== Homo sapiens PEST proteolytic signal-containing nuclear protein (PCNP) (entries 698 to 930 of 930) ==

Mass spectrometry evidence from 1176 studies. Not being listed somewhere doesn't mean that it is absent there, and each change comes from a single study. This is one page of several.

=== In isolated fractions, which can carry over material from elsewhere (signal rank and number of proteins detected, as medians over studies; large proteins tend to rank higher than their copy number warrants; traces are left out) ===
SU-DHL-5 cells, chromatin: #430 of 3400 (1 study)
HEK293 cells, culture medium: #440 of 2500 (1 study)
retina, lysis buffer extract: #600 of 4400 (1 study)
colorectal cancer cell lines, culture medium: #590 of 4100 (1 study)
IMR-90 cells, soluble fraction: #920 of 7100 (1 study)
MDA-MB-231 cells, cytosol: #720 of 4200 (1 study)
MDA-MB-231 cells, membranes: #730 of 4300 (1 study)
pancreatic cancer cell lines, culture medium: #750 of 4100 (1 study)
HEK293F cells, cytoplasm: #900 of 5700 (1 study)
HD-MB03 cells, nucleus: #570 of 2200 (1 study)
BLaER1 cells, chromatin: #850 of 4800 (1 study)
U937 cells, culture medium: #590 of 2100 (1 study)
lung cancer cell lines, culture medium: #870 of 4100 (1 study)
HEK293 cells, nucleoplasm: #860 of 3700 (2 studies, 730 to 1000)
iPSC-derived astrocytes, culture medium: #800 of 3100 (1 study)
hippocampus, lysis buffer extract: #940 of 4300 (1 study)
HEK293F cells, cytosol: #840 of 2900 (1 study)
pancreatic ductal adenocarcinoma cells, secretome: #880 of 3100 (1 study)
U2OS cells, nucleus: #880 of 3100 (1 study)
cancer-associated fibroblasts, culture medium: #1000 of 4100 (1 study)
foreskin fibroblasts, cytoplasm: #1300 of 5900 (1 study)
Huh7 cells, cytoplasm: #1300 of 5700 (1 study)
SW480 cells, culture medium: #1300 of 5100 (1 study)
HEK293F cells, nucleus: #1400 of 5100 (1 study)
retina, RIPA buffer extract: #1400 of 4600 (1 study)
fibroblasts, cytosol: #1600 of 6100 (1 study)
fibroblasts, cytosol (Homo sapiens with Murine respirovirus): #1600 of 5900 (1 study)
engineered vascular tissue, soluble extract: #2100 of 8100 (1 study)

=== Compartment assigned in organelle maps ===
nucleus: NCI-H1568 cells, Flp-In 293 cells, U2OS cells, HEK293 cells, THP-1 cells
cytosol (UniProt gives nucleus): SGBS adipocytes, SGBS preadipocytes, HaCaT cells

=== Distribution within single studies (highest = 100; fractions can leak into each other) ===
haematopoietic and lymphoid cancer cell lines 100, prostate cancer cell lines 55, large intestine cancer cell lines 49, stomach cancer cell lines 48, down to thyroid cancer cells 12
HCC1569 cells 100, SK-BR-3 cells 74, HCC70 cells 70, BT-549 cells 66, down to HCC1187 cells 48
BT-20 cells 100, CAL-51 cells 96, SUM149PT cells 89, HCC1419 cells 84, down to HCC38 cells 45
embryoid bodies 100, induced pluripotent stem cells 90, foreskin fibroblasts 44
NB4 cells 100, HEL92.1.7 cells 99, OCI-AML2 cells 90, SIG-M5 cells 88, down to HL-60 cells 27
BLM cells 100, K562 cells 93, A431 cells 88, SK-MEL-147 cells 83, down to MCF7 cells 40
HPAC cells 100, MIA PaCa-2 cells 92, SW1990 cells 81, PANC-1 cells 73, down to AsPC-1 cells 53
NIH:OVCAR-3 cells 100, A2780 cells 94, KURAMOCHI cells 83, CaOV3 cells 82, down to OVSAHO cells 49

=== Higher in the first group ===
MDM2 knockout vs non-targeting control, both infected with SARS-CoV-2 — human A549 lung adenocarcinoma cells expressing ACE2 and H2B-mRFP, infected with SARS-CoV-2 — 1.7× (n=4)
Crohn's disease affected area vs control — ascending colon biopsies from pediatric patients — 1.5× (n=32)
24 h after induction vs uninduced, both DMSO vehicle — chromatin fraction of human BLaER1 cells — 1.6× (n=3)
3D culture vs 2D culture — human C3A hepatocellular carcinoma cells — 1.5× (n=3)
SARS-CoV-2 infection (24 h) vs mock — human Calu-3 cells — 1.6× (n=3)
hESC-macrophage engraftment vs no macrophages, day 3 — engineered cardiac microtissues from human embryonic stem cell-derived cardiomyocytes and fibroblasts — 1.5× (n=7)
colorectal cancer tumor vs adjacent normal tissue — colon tissue from colorectal cancer patients — 1.9× (n=45)
Plasmax vs DMEM culture medium — human CRL-1620 brain cancer cells — quantified only in Plasmax (n=3)
cerebral amyloid angiopathy vs non-demented controls (Braak 0-3) — frontal cortex tissue homogenates from human donors — 1.6× (n=5)
TGFB1 (10 ng/mL, 48 h) vs untreated — human HCCLM3 hepatocellular carcinoma cells — 4.1× (n=3)
chronic heat stress 39 °C for 4 days vs 37 °C, Hsp90α knockout — human HEK293T cells — 1.5× (n=3)
HNF4A DNA-binding domain deletion vs wild type, at day 9 — hepatic progenitor cells (day 9 of differentiation) derived from human embryonic stem cells — 1.6× (n=4)
HNF4A DNA-binding domain deletion vs wild type, at day 16 — immature hepatocytes (day 16 of differentiation) derived from human embryonic stem cells — 1.8× (n=4)
Inflachromene (5 days) vs untreated — proliferative early-passage human IMR90 lung fibroblasts — 1.6× (n=3)
passage 0 vs day 17 of differentiation — human induced pluripotent stem cells differentiated into keratinocytes in culture — 3.5× (n=5)
day 1 vs day 0 of doxycycline-induced NGN3 differentiation — human NGN3-inducible iPSC-derived neurons (NGN3m line) differentiated in culture — 2× (n=3)
day 3 vs day 0 of doxycycline-induced NGN3 differentiation — human NGN3-inducible iPSC-derived neurons (NGN3m line) differentiated in culture — 2.3× (n=3)
day 4 of differentiation vs day 0 iPSCs — human Ff-I01 iPSCs differentiated into hepatocyte-like cells in 2D culture — 1.3× (n=2)
chromophobe renal cell carcinoma tumour vs adjacent healthy kidney tissue — adjacent non-tumour kidney tissue from patients with chromophobe renal cell carcinoma — 1.5× (n=10)
hepatocellular carcinoma tumor vs adjacent non-tumor tissue — liver tissue from patients with hepatocellular carcinoma — 1.6× (n=124)
pancreatoblastoma vs normal — formalin-fixed paraffin-embedded pancreas tissue from people — 1.5× (n=9)
castration-resistant VCaP-CR vs hormone-naive VCaP tumours — orthotopic tumours from human VCaP prostate cancer cells grown in the prostate of male nude mice — 3.8× (n=3)
Semliki Forest virus infection vs mock — human THP-1 cells — 1.8× (n=4)
TA shRNA knockdown vs no knockdown, both with doxycycline for 9 days — human WaGa Merkel cell carcinoma cells — 1.6× (n=3)

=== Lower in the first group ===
actinomycin D + nutlin-3a vs untreated — human A549 lung carcinoma cells (lysate) — 1.7× (n=3)
LPS (24 h) vs untreated — differentiated polarized monolayers of human ARPE-19 cells — 1.3× (n=3)
osteogenic induction for 14 days vs growth medium (day 0), mock control cells — human ASC/TERT1 adipose-derived mesenchymal stem cells carrying an empty vector — 1.5× (n=3)
EBV infection (14 days) vs uninfected — primary B cells isolated from human peripheral blood and cultured — 1.4× (n=3)
EBV infection (28 days) vs uninfected — primary B cells isolated from human peripheral blood and cultured — 1.6× (n=3)
ARDS vs healthy control — sorted CD14++CD16- classical blood monocytes of adults — 2.4× (n=4)
day 120 vs day 0 of differentiation — human cerebral organoids derived from stem cells — 1.3× (n=4)
IKKα knockout vs wild type — human colorectal cancer patient-derived organoid cells — 1.6× (n=3)
cortical organoids (IDMA medium) vs undifferentiated iPSCs — 10-week cortical organoids differentiated from human induced pluripotent stem cells vs human induced pluripotent stem cells (UCLiOO017-A-1 line) — 3.6× (n=3)
cortical organoids (BrainPhys medium) vs undifferentiated iPSCs — 10-week cortical organoids differentiated from human induced pluripotent stem cells vs human induced pluripotent stem cells (UCLiOO017-A-1 line) — 13× (n=3)
60 days of differentiation vs undifferentiated stem cells — human neocortex-derived neuroepithelial stem cell cultures — 3× (n=3)
90 days of differentiation vs undifferentiated stem cells — human neocortex-derived neuroepithelial stem cell cultures — 2.1× (n=3)
rosiglitazone vs solvent control — adipocytes differentiated in culture from stromal vascular fraction cells of human subcutaneous adipose tissue — 1.5× (n=7)
MG132 vs DMSO in complete medium — human HEK293T cells — 2× (n=4)
MG132 vs DMSO in cysteine-free medium — human HEK293T cells — 2× (n=4)
day 12 of hepatogenic differentiation vs day 0 undifferentiated — human induced pluripotent stem cells undergoing hepatogenic differentiation — 2.1× (n=4)
day 12 of HC3X differentiation vs day 0 undifferentiated — human induced pluripotent stem cells undergoing hepatogenic differentiation — 3.1× (n=4)
day 20 of HC3X differentiation vs day 0 undifferentiated — human induced pluripotent stem cells undergoing hepatogenic differentiation — 3.6× (n=4)
Torin2 (24 h) vs DMSO — human HMC3 microglial cells — 1.8× (n=3)
induced hepatocytes vs iPSCs, both control — induced hepatocytes differentiated from human iPSCs in culture vs human induced pluripotent stem cells — 1.5× (n=5)
Ngn2-induced neurons (18 days) vs hiPSCs — human hiPSC-derived Ngn2-induced neurons vs human hiPSCs — 3.6× (n=2)
ATG12 knockout vs wild type — day-12 induced neurons derived from human H9 embryonic stem cells — 1.5× (n=3)
9 days of differentiation vs undifferentiated iPSCs — human iPSC-derived NGN2-induced glial-free excitatory neurons (igNeurons) differentiated from iPSCs — 2× (n=3)
day 40 neurons vs undifferentiated iPSCs — human iPSC-derived NGN2-induced glial-free excitatory neurons (igNeurons) differentiated from iPSCs — 4.3× (n=3)
day 7 of neuronal induction vs undifferentiated iPSCs — human iPSC-derived cells carrying doxycycline-inducible NGN2, cultured feeder-free — 1.5× (n=3)
day 14 of neuronal induction vs undifferentiated iPSCs — human iPSC-derived cells carrying doxycycline-inducible NGN2, cultured feeder-free — 2.5× (n=3)
day 17 of differentiation vs day 0 — human induced pluripotent stem cells differentiated into keratinocytes in culture — 3.8× (n=5)
day 14 of neuronal differentiation vs undifferentiated iPSCs — human KOLF2.1J iPSCs differentiated into neurons in culture — 2× (n=5)
day 21 of neuronal differentiation vs undifferentiated iPSCs — human KOLF2.1J iPSCs differentiated into neurons in culture — 2.5× (n=5)
day 28 of neuronal differentiation vs undifferentiated iPSCs — human KOLF2.1J iPSCs differentiated into neurons in culture — 2.4× (n=5)
day 5 vs day 0 of doxycycline-induced NGN3 differentiation — human NGN3-inducible iPSC-derived neurons (NGN3m line) differentiated in culture — 1.7× (n=3)
day 5 vs day 3 of doxycycline-induced NGN3 differentiation — human NGN3-inducible iPSC-derived neurons (NGN3m line) differentiated in culture — 4× (n=3)
HSV-1 (MOI 1, 5 days) vs mock infection — human iPSC-derived (KOLF2.1J) neurons differentiated for 21 days — 1.9× (n=3)
day 7 of differentiation vs day 0 iPSCs — human Ff-I01 iPSCs differentiated into hepatocyte-like cells in 2D culture — 1.8× (n=3)
day 9 of differentiation vs day 0 iPSCs — human Ff-I01 iPSCs differentiated into hepatocyte-like cells in 2D culture — 1.8× (n=3)
day 11 of differentiation vs day 0 iPSCs — human Ff-I01 iPSCs differentiated into hepatocyte-like cells in 2D culture — 2.8× (n=3)
day 13 of differentiation vs day 0 iPSCs — human Ff-I01 iPSCs differentiated into hepatocyte-like cells in 2D culture — 4.3× (n=3); this study has 2 more such comparisons
ATP6V1E1 knockdown vs non-targeting control — lysosomes isolated by Lyso-IP from human K562 CRISPRi cells (total lysosomal extract) — 1.6× (n=3)
100 nM CG-428 (2 h) vs DMSO — human KM-12 colorectal cancer cells — 1.7× (n=3)
differentiation day 3 (72 h) vs proliferating myoblasts (day -1) — immortalized human KM155C25 skeletal muscle satellite cells — 1.4× (n=3)
differentiation day 4 (96 h) vs proliferating myoblasts (day -1) — immortalized human KM155C25 skeletal muscle satellite cells — 1.5× (n=3)
LNCaP prostate cancer cells vs benign RWPE-1 cells, both in MEM — human LNCaP prostate cancer cells vs human RWPE-1 benign prostate epithelial cells — 1.6× (n=3)
day 15 of differentiation vs day 0, wild type — human LUHMES cells differentiated towards neurons in culture — 1.7× (n=3)
TGF-β1 (10 days) vs untreated — human MCF10A cells — 1.4× (n=2)
co-culture with neural progenitor cells vs spheroids alone — human MCF-7 breast cancer cells FACS-sorted from 3D spheroids — 1.4× (n=4)
palbociclib (7 days) vs DMSO, in serum-containing medium — human MDA-MB-231 breast cancer cells — 1.8× (n=2)
palbociclib (7 days) vs DMSO, serum-free medium for the last 24 h — human MDA-MB-231 breast cancer cells — 1.6× (n=3)
PRLX-93936 (500 nM, 10 h) vs DMSO — human PANC-1 pancreatic cancer cells — 1.5× (n=3)
PC3 prostate cancer cells vs benign RWPE-1 cells, both in MEM — human PC3 prostate cancer cells vs human RWPE-1 benign prostate epithelial cells — 1.7× (n=3)
day 3 vs day 0 of neuronal induction, 2D culture — human ReNcell neural stem cells differentiated into neurons — 1.4× (n=2)
day 8 vs day 0 of neuronal induction, 2D culture — human ReNcell neural stem cells differentiated into neurons — 1.5× (n=2)
day 18 vs day 0 of neuronal induction, 2D culture — human ReNcell neural stem cells differentiated into neurons — 2.1× (n=2)
day 3 vs day 0 of neuronal induction, 3D culture — human ReNcell neural stem cells differentiated into neurons — 1.4× (n=2); this study has 2 more such comparisons
palbociclib 6 days vs 2 days — human RPE1 cells arrested in G1 with palbociclib — 1.7× (n=3)
palbociclib alone (enlarged) vs palbociclib plus Torin1 for 6 days — human RPE1 cells arrested in G1 with palbociclib — 1.3× (n=3)
FLCN knockout vs FLCN wild-type — human RPTEC/TERT1 renal proximal tubular epithelial cells — 1.6× (n=3)
10 µM TBBPA vs DMSO (8 days) — in vitro differentiated human SGBS adipocytes — 1.5× (n=4)
10 µM TCBPA vs DMSO (8 days) — in vitro differentiated human SGBS adipocytes — 1.5× (n=4)
FT671 vs DMSO, undifferentiated — human SH-SY5Y neuroblastoma cells — 1.5× (n=3)
retinoic acid in 10% FBS for 6 days vs undifferentiated — human SH-SY5Y neuroblastoma cells — 1.8× (n=3)
retinoic acid then retinoic acid plus TPA in 10% FBS for 6 days vs undifferentiated — human SH-SY5Y neuroblastoma cells — 1.5× (n=3)
retinoic acid in 3% FBS for 6 days vs undifferentiated — human SH-SY5Y neuroblastoma cells — 1.5× (n=3)
2 days after wounding vs 1 day after wounding — full-thickness skin biopsies from leg wounds of healthy older adults — 2.4× (n=14)
7 days after wounding vs 1 day after wounding — full-thickness skin biopsies from leg wounds of healthy older adults — 2.3× (n=14)
MZ1-resistant vs parental — human SUM159 breast cancer cells — 1.6× (n=4)
day 60 vs day 40 — intact dorsal forebrain-enriched telencephalic organoids grown from human H9 embryonic stem cells — 1.3× (n=3)
day 90 vs day 60 — intact dorsal forebrain-enriched telencephalic organoids grown from human H9 embryonic stem cells — 1.4× (n=3)
PMA-differentiated M0 macrophages vs undifferentiated THP-1 monocytes — PMA-differentiated human THP-1 macrophages vs human THP-1 cells — 1.9× (n=3)
temozolomide for 6 days vs untreated — human U251 glioblastoma cells under continuous temozolomide treatment — 1.5× (n=5)
temozolomide for 10 days vs untreated — human U251 glioblastoma cells under continuous temozolomide treatment — 1.7× (n=5)
miR-141 overexpression vs scrambled control — human WPMY-1 prostate stromal cells — quantified only in Scrambled control (n=3)

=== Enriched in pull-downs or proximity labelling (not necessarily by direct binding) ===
ARNTL pull-down vs IgG, enzalutamide-resistant 42D cells — RIME pull-downs from human 42D enzalutamide-resistant prostate cancer cells — 2.8× (n=4)
DHX15 pull-down vs control IgG — immunoprecipitates from cultured human cells carrying a control Renilla sgRNA — 10× (n=3)
anti-FLAG (FLAG-TCF7L1) pull-down vs IgG control — chromatin immunoprecipitates from doxycycline-induced human H9-TCF7L1 embryonic stem cells — quantified only in FLAG-TCF7L1 (n=3)
TurboID-PARP7 pull-down vs parental cells without TurboID — streptavidin pull-downs of biotinylated proteins from human HAP1 cells — quantified only in TurboID-PARP7 (n=3)
EdU-biotin nascent DNA pull-down vs no biotin-azide control — nascent DNA iPOND pull-downs from human HCT116 cells — quantified only in untreated (n=3)
full-length RNPS1-UltraID vs NLS-UltraID control — streptavidin pull-downs of biotinylated proteins from human HEK293 Flp-In T-REx cells expressing Myc-UltraID constructs — quantified only in RNPS1 full-length (n=4)
BioID2-RPA1 pull-down vs parental cells without bait, untreated — streptavidin pull-downs of biotinylated proteins from human HEK293 Flp-In T-REx cells — quantified only in RPA1 untreated (n=3)
BioID2-RPA3 pull-down vs parental cells without bait, untreated — streptavidin pull-downs of biotinylated proteins from human HEK293 Flp-In T-REx cells — quantified only in RPA3 untreated (n=3)
BirA-RAD18 vs BirA control, both UV-exposed with biotin — streptavidin pull-downs from human HEK-293 cells expressing AP-ubiquitin and BirA constructs — 2.3× (n=3)
N3pSof probe (100 µM) vs DMSO — probe-labelled protein enrichments from human HEK293T cells — 4.7× (n=4)
N3pSof probe (200 µM) vs DMSO — probe-labelled protein enrichments from human HEK293T cells — 6.5× (n=4)
anti-DCAF1 pull-down vs IgG pull-down, VPR08 (300)-treated cells — immunoprecipitates from human JJN3 myeloma cells — 2.7× (n=3)
ARNTL pull-down vs IgG, cells in FBS — RIME pull-downs from human LNCaP prostate cancer cells — 2.4× (n=4)
IFNAR2-TurboID vs Lyn11-GFP-TurboID, no IFN-α2 — streptavidin pull-downs of biotinylated proteins from human MRC-5/hTERT lung fibroblasts expressing TurboID fusions — quantified only in IFNAR2 0 min (n=3)
IFNAR2-TurboID vs Lyn11-GFP-TurboID, both with IFN-α2 for 20 min — streptavidin pull-downs of biotinylated proteins from human MRC-5/hTERT lung fibroblasts expressing TurboID fusions — quantified only in IFNAR2 20 min (n=3)
IFNAR2-TurboID vs Lyn11-GFP-TurboID, both with IFN-α2 for 60 min — streptavidin pull-downs of biotinylated proteins from human MRC-5/hTERT lung fibroblasts expressing TurboID fusions — quantified only in IFNAR2 60 min (n=3)
IRF9-TurboID vs TurboID-GFP, both with IFN-α2 for 20 min — streptavidin pull-downs of biotinylated proteins from human MRC-5/hTERT lung fibroblasts expressing TurboID fusions — 2.7× (n=3)
IRF9-TurboID vs TurboID-GFP, both with IFN-α2 for 120 min — streptavidin pull-downs of biotinylated proteins from human MRC-5/hTERT lung fibroblasts expressing TurboID fusions — 3.2× (n=3)
anti-PCGF6 pull-down vs rabbit IgG, DMSO-treated cells — RIME pull-downs from human OCI-Ly7 lymphoma cells — 2.4× (n=4)
TurboID-PML wild type vs TurboID alone — streptavidin pull-downs from human U2OS cell lines stably expressing TurboID constructs — 4.5× (n=3)
TurboID-PML 3MAS mutant vs TurboID alone — streptavidin pull-downs from human U2OS cell lines stably expressing TurboID constructs — 3.7× (n=3)
TurboID-PML wild type vs TurboID alone, both with arsenic trioxide — streptavidin pull-downs from human U2OS cell lines stably expressing TurboID constructs — 4.6× (n=3)
EdU-labelled nascent chromatin capture vs no-EdU control — EdU-labelled nascent chromatin captured by iPOC from human U2OS cells — 3.2× (n=6)
TurboID-TAp53β pull-down vs TurboID alone — streptavidin pull-downs from human U2OS Flp-In T-REx cells expressing TurboID fusions, induced with tetracycline for 24 h — 5.1× (n=3)
TurboID-Δ133p53α pull-down vs TurboID alone — streptavidin pull-downs from human U2OS Flp-In T-REx cells expressing TurboID fusions, induced with tetracycline for 24 h — 2.5× (n=3)
TurboID-Δ133p53β pull-down vs TurboID alone — streptavidin pull-downs from human U2OS Flp-In T-REx cells expressing TurboID fusions, induced with tetracycline for 24 h — 2.4× (n=3)
TurboID-Δ40p53α pull-down vs TurboID alone — streptavidin pull-downs from human U2OS Flp-In T-REx cells expressing TurboID fusions, induced with tetracycline for 24 h — 3.8× (n=3)
MXP probe pull-down vs DMSO beads — pull-downs from lysates of BRCA1-corrected human UWB1.289 ovarian cancer cells — quantified only in Corrected MXP (n=2)
MXP probe pull-down vs negative-control probe MXP-NC — pull-downs from lysates of BRCA1-corrected human UWB1.289 ovarian cancer cells — quantified only in Corrected MXP (n=2)

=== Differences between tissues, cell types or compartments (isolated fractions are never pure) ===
CAF secretome vs colorectal cancer cell secretome — Homo sapiens culture medium — 1.7× lower (n=9)
nucleus vs cytosol, resting cells — Homo sapiens CD4+ T cells — 3.5× lower (n=3)
membrane/organelle fraction vs cytosol, resting cells — Homo sapiens CD4+ T cells — 2.7× lower (n=3)
cortical plate vs ventricular zone — microdissected layers of human developing neocortex — 2.2× lower (n=4, technical repeats)
fibroblastic foci vs IPF alveoli — laser-capture microdissected formalin-fixed lung tissue from humans — 2.2× higher (n=12)
fibroblasts vs iPSCs — Homo sapiens — 2× lower (n=3)
foreskin fibroblasts vs HS980 embryonic stem cells — Homo sapiens — 1.5× lower (n=3)
nuclear vs cytoplasmic fraction, mock-infected — Homo sapiens foreskin fibroblasts — 3.9× lower (n=3)
HepG2 cells vs PH5CH hepatocytes — Homo sapiens — 1.5× lower (n=3)
KURAMOCHI vs OVSAHO cells — Homo sapiens — 1.7× higher (n=6)
CD44-negative GLAST-negative oligodendrocyte-like cells vs CD44-positive GLAST-positive astrocyte-like cells — sorted cells of the IDH1-mutant astrocytoma-derived line LGG275 after growth factor withdrawal — 1.6× higher (n=3)
liver sinusoidal endothelial cells vs hepatocytes — Homo sapiens — 2.8× higher (n=3)
MCF-7 vs HEK293 cells — Homo sapiens — 1.7× lower (n=3)
hSYN1::dTomato+ neurons vs SOX2::EGFP+ progenitors at day 60 — Homo sapiens — 1.3× lower (n=3)
hSYN1::dTomato+ neurons vs SOX2::EGFP+ progenitors at day 90 — Homo sapiens — 1.4× lower (n=3)
PC3 vs 22RV1 cells, both vehicle controls in full medium — Homo sapiens — 1.9× lower (n=2)

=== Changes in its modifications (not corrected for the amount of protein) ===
K152 acetylation (Q8WW12): HDAC3 knockout with catalytically inactive HDAC3 vs wild type — human HAP1 cells — 1.5× lower (n=3)
K32 acetylation (Q8WW12): HDAC3 knockout with catalytically inactive HDAC3 vs wild type — human HAP1 cells — 1.4× lower (n=3)
K70 acetylation (Q8WW12): MS-275 (3 µM, 24 h) vs untreated — human HAP1 cells — 1.5× higher (n=3)
K81 acetylation (Q8WW12): HDAC3 knockout with catalytically inactive HDAC3 vs wild type — human HAP1 cells — 1.4× lower (n=3)
K82 ubiquitination (GlyGly-lysine) (Q8WW12): TRAF7 knockdown vs GFP shRNA control — human meningeal cells derived from primary cells, cultured in vitro — 3.6× higher (n=3)
S108 phosphorylation (Q8WW12): RICTOR shRNA vs scrambled shRNA, both after ionizing irradiation — human ACHN kidney cancer cells with RICTOR shRNA vs human ACHN kidney cancer cells with scrambled shRNA — 20× higher (n=4)
S108 phosphorylation (Q8WW12): 2 µM rosiglitazone vs solvent control — differentiated human SGBS adipocytes at day 12 — 2.8× higher (n=4)
S108 phosphorylation (Q8WW12): differentiated adipocytes (solvent) vs preadipocytes — differentiated human SGBS adipocytes at day 12 vs human SGBS preadipocytes — 3.5× lower (n=4)
S119 phosphorylation (Q8WW12): prostaglandin E2 vs untreated — human primary CD8+ T cells — 2.8× lower (n=5)
S119 phosphorylation (Q8WW12): 2 µM rosiglitazone vs solvent control — differentiated human SGBS adipocytes at day 12 — 3× higher (n=4)
S119 phosphorylation (Q8WW12): differentiated adipocytes (solvent) vs preadipocytes — differentiated human SGBS adipocytes at day 12 vs human SGBS preadipocytes — 3.9× lower (n=4)
S142 phosphorylation (Q8WW12): SARS-CoV-2 infection (24 h) vs mock — human A549-ACE2 cells — 1.7× higher (n=3)
S142 phosphorylation (Q8WW12): 10% serum (10 min) vs untreated — human cardiac myocytes (HCM) in culture — 24× higher (n=4)
S142 phosphorylation (Q8WW12): 10% serum (10 min) vs untreated — human DLD-1 cells — 46× higher (n=4)
S142 phosphorylation (Q8WW12): 10% serum (10 min) vs untreated — human ML-1 cells — 93× higher (n=4)
S147 phosphorylation (Q8WW12): vincristine vs untreated — human BE(2)-C MYCN-amplified neuroblastoma cells — 1.9× lower (n=3)
S147 phosphorylation (Q8WW12): 30 min anti-IgM stimulation vs unstimulated, both with DMSO solvent — human BL-2 Burkitt lymphoma cells — 1.8× higher (n=2)
S147 phosphorylation (Q8WW12): 10% serum (10 min) vs untreated — human DLD-1 cells — 2.1× lower (n=4)
S147 phosphorylation (Q8WW12): 10% serum (10 min) vs untreated — human HaCaT cells — 31× higher (n=4)
S147 phosphorylation (Q8WW12): 10% serum (10 min) vs untreated — human MIA PaCa-2 cells — 25× lower (n=4)
S147 phosphorylation (Q8WW12): cisplatin for 24 h vs untreated, V5-CT45 cells — human OVCAR5 ovarian cancer cells — 1.8× lower (n=4)
S147 phosphorylation (Q8WW12): USP7 inhibitor (4 h) vs untreated — human retinal pigment epithelial cells — 1.6× higher (n=2)
S147 phosphorylation (Q8WW12): okadaic acid vs untreated — human retinal pigment epithelial cells — 1.9× higher (n=3)
S156 phosphorylation (Q8WW12): DYRK1A(WT)-SFB overexpression vs parental — human RPE-1 retinal pigment epithelial cells — 1.8× lower (n=4)
S156 phosphorylation (Q8WW12): kinase-dead DYRK1A(K188R)-SFB vs wild-type DYRK1A-SFB overexpression — human RPE-1 retinal pigment epithelial cells — 1.6× higher (n=4)
S38 phosphorylation (Q8WW12): vvDD-IL2 vaccinia virus infection vs mock — human PANC-1 pancreatic carcinoma cells — 2.1× higher (n=4)
S39 phosphorylation (Q8WW12): vvDD-IL2 vaccinia virus infection vs mock — human PANC-1 pancreatic carcinoma cells — 1.8× higher (n=4)
S48 phosphorylation (Q8WW12): vvDD-IL2 vaccinia virus infection vs mock — human PANC-1 pancreatic carcinoma cells — 1.6× lower (n=4)
S48 phosphorylation (Q8WW12): 4 days vs 0 min of differentiation — human pluripotent stem cells differentiating into cerebral organoids — 1.8× lower (n=4)
S48 phosphorylation (Q8WW12): 8 days vs 0 min of differentiation — human pluripotent stem cells differentiating into cerebral organoids — 2.2× lower (n=4)
S53 phosphorylation (Q8WW12): cisplatin for 24 h vs untreated, V5-CT45 cells — human OVCAR5 ovarian cancer cells — 2.1× higher (n=4)
S77 phosphorylation (Q8WW12): 30 min anti-IgM stimulation vs unstimulated, both with DMSO solvent — human BL-2 Burkitt lymphoma cells — 1.3× higher (n=2)
S77 phosphorylation (Q8WW12): okadaic acid vs untreated — human retinal pigment epithelial cells — 4.9× higher (n=3)
S77 phosphorylation (Q8WW12): kinase-dead DYRK1A(K188R)-SFB vs wild-type DYRK1A-SFB overexpression — human RPE-1 retinal pigment epithelial cells — 1.8× higher (n=4)
S84 phosphorylation (Q8WW12): okadaic acid vs untreated — human retinal pigment epithelial cells — 2.7× higher (n=3)
S87 phosphorylation (Q8WW12): cisplatin for 24 h vs untreated, V5-CT45 cells — human OVCAR5 ovarian cancer cells — 5× lower (n=4)
S87 phosphorylation (Q8WW12): USP7 inhibitor (4 h) vs untreated — human retinal pigment epithelial cells — 2.6× higher (n=2)
S87 phosphorylation (Q8WW12): okadaic acid vs untreated — human retinal pigment epithelial cells — 1.8× higher (n=3)
S87 phosphorylation (Q8WW12): DYRK1A(WT)-SFB overexpression vs parental — human RPE-1 retinal pigment epithelial cells — 2.5× lower (n=4)
S87 phosphorylation (Q8WW12): kinase-dead DYRK1A(K188R)-SFB vs wild-type DYRK1A-SFB overexpression — human RPE-1 retinal pigment epithelial cells — 2.3× higher (n=4)
T139 phosphorylation (Q8WW12): 30 min anti-IgM stimulation vs unstimulated, both with DMSO solvent — human BL-2 Burkitt lymphoma cells — 1.5× lower (n=2)
T139 phosphorylation (Q8WW12): CRP-XL (10 µg/ml, 5 min) vs resting — washed blood platelets from healthy adult volunteers — 1.4× higher (n=5)
T139 phosphorylation (Q8WW12): MRTX1257 (24 h) vs DMSO — human NCI-H358 lung cancer cells — 1.9× higher (n=4)
T139 phosphorylation (Q8WW12): monkeypox virus infection (12 h) vs mock — human foreskin fibroblast HFF-1 cells — quantified only in mock 12 h (n=5)
T139 phosphorylation (Q8WW12): activation for 6 h vs unstimulated — human Jurkat T cells — 2.5× lower (n=3)
T139 phosphorylation (Q8WW12): 10% serum (10 min) vs untreated — human ML-1 cells — 1.9× higher (n=4)
T139 phosphorylation (Q8WW12): vvDD-IL2 vaccinia virus infection vs mock — human PANC-1 pancreatic carcinoma cells — 1.6× lower (n=4)
T139 phosphorylation (Q8WW12): DYRK1B-SFB overexpression (doxycycline, 36 h) vs DYRK1B control line — human RPE1 epithelial cells — 1.3× higher (n=2)
T139 phosphorylation (Q8WW12): differentiated adipocytes (solvent) vs preadipocytes — differentiated human SGBS adipocytes at day 12 vs human SGBS preadipocytes — 6.6× lower (n=4)
T139 phosphorylation (Q8WW12): LB-100 (4 µM, 12 h) vs untreated — human SW-480 colorectal adenocarcinoma cells — quantified only in LB-100 (n=4)
T139 phosphorylation (Q8WW12): 10 µM ALGERNON (72 h) vs untreated — human U251 glioblastoma cells — 1.5× higher (n=4)
T66 phosphorylation (Q8WW12): 10% serum (10 min) vs untreated — human HepG2 cells — 5.8× lower (n=4)
T66 phosphorylation (Q8WW12): vvDD-IL2 vaccinia virus infection vs mock — human PANC-1 pancreatic carcinoma cells — 1.6× lower (n=4)
T79 phosphorylation (Q8WW12): 10% serum (10 min) vs untreated — human HaCaT cells — 5.4× lower (n=4)
T80 phosphorylation (Q8WW12): 10% serum (10 min) vs untreated — human DLD-1 cells — 13× lower (n=4)